## Nitric oxide synthase 1 (NOS1) in Homo sapiens [P29475]

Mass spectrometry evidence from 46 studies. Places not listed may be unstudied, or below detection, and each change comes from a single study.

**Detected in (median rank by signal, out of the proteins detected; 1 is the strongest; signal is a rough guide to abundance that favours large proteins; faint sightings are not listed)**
  IGROV1 cells: no. 780 of 5200 (1 study)
  Mast97 cells: no. 1100 of 8700 (1 study)
  A673 cells: no. 1100 of 6300 (1 study)
  prefrontal cortex: no. 1800 of 8500 (1 study)
  olfactory bulb: no. 1300 of 3000 (2 studies, 1000 to 1600)
  skeletal muscle: no. 1500 of 3700 (6 studies, 1100 to 1800)
  skeletal muscle fibers: no. 1200 of 2400 (4 studies, 960 to 1400)
  Ewing sarcoma xenograft tumors (Homo sapiens with Mus musculus): no. 1900 of 5600 (1 study)
  white matter: no. 2200 of 6900 (1 study)
  trigeminal ganglion: no. 1600 of 2300 (1 study)
  muscle-tendon tissue: no. 1800 of 3000 (1 study)
  substantia nigra: no. 2300 of 5000 (2 studies, 1400 to 3300)
  Purkinje cells: no. 2000 of 3400 (1 study)
  hippocampus: no. 2400 of 4700 (2 studies, 2100 to 2700)
  CA1 region of hippocampus: no. 2600 of 5300 (1 study)
  epidermis: no. 1800 of 2600 (1 study)
  soleus muscle: no. 2600 of 4700 (2 studies, 1400 to 3800)
  SKOV3-IP1 cells: no. 3100 of 6300 (1 study)
  MAST109 cells: no. 3600 of 8700 (1 study)
  entorhinal cortex: no. 2800 of 4800 (1 study)
  NIH:OVCAR-3 cells: no. 2800 of 4900 (1 study)
  cerebral cortex: no. 3000 of 5600 (3 studies, 2000 to 3300)
  temporal cortex: no. 3000 of 5300 (1 study)
  cerebellum: no. 2600 of 3700 (1 study)
  perirhinal cortex: no. 3000 of 4900 (1 study)
  brain: no. 3200 of 5500 (2 studies, 2200 to 4200)
  germinal vesicle oocytes: no. 3400 of 6000 (1 study)
  keratinocytes: no. 3100 of 4900 (1 study)
  blastocyst: no. 3400 of 5800 (1 study)
  iPSC-derived dopaminergic neurons: no. 4200 of 8800 (1 study)
  HaCaT cells: no. 5400 of 9000 (2 studies, 4400 to 6300)

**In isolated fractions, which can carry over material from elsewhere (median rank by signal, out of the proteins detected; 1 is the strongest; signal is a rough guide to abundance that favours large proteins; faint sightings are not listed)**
  angular gyrus, sarkosyl-insoluble fraction: no. 1000 of 7500 (1 study)
  NBL-S cells, plasma membrane: no. 1300 of 4800 (1 study)

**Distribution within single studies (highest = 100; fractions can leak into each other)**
  IGROV1 cells 100, NIH:OVCAR-3 cells 20

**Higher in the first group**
  Torin vs DMSO [cultured human cells (FamC set)]: 1.3-fold (n=4)
  large cell neuroendocrine carcinoma vs adenocarcinoma [early-stage non-small cell lung cancer tumours]: 2.2-fold (n=10)
  semantic dementia vs non-demented controls [laser-microdissected grey matter of temporal cortex from human post-mortem brain]: 1.6-fold (n=22)

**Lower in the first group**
  500 nM decitabine vs untreated [human SKOV3-IP1 ovarian cancer cells]: 2.7-fold (n=3)

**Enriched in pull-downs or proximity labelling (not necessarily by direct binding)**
  BioID2-nNOS pull-down vs BioID2 alone [streptavidin pull-downs from human HEK cells expressing myc-BioID2 fusions, grown with 1 mM arginine and 10 µM biotin]: quantified only in nNOS (n=3)
  anti-TBC1D4 pull-down (basal) vs control IgG [anti-TBC1D4 immunoprecipitates from human skeletal muscle]: quantified only in Basal (n=4)
  anti-TBC1D4 pull-down (insulin-stimulated) vs control IgG [anti-TBC1D4 immunoprecipitates from human skeletal muscle]: quantified only in Insulin (n=4)

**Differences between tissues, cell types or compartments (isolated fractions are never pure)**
  KURAMOCHI vs NIHOVCAR3 cells [Homo sapiens]: quantified only in NIHOVCAR3 (n=6)

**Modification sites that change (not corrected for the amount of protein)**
  S1417 phosphorylation (P29475): 10% serum (10 min) vs untreated [human HaCaT cells]: 11-fold higher (n=4)
  S291 phosphorylation (C9J5P6): 4 days vs 0 min of differentiation [human pluripotent stem cells differentiating into cerebral organoids]: 3.6-fold lower (n=4)
  S291 phosphorylation (C9J5P6): 8 days vs 0 min of differentiation [human pluripotent stem cells differentiating into cerebral organoids]: 2.7-fold lower (n=4)
  S852 phosphorylation (P29475): 10% serum (10 min) vs untreated [human HaCaT cells]: 14-fold higher (n=4)